== Danio rerio gb:co360592, Complex I-B15 [Q6PBK0] ==

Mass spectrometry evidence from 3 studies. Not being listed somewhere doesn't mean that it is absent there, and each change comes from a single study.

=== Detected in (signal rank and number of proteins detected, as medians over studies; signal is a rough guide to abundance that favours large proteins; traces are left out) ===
* heart ventricle  rank 240 of 440 (1 study)
* larval trunk  rank 2100 of 6800 (1 study)
* sperm  rank 3300 of 4700 (1 study)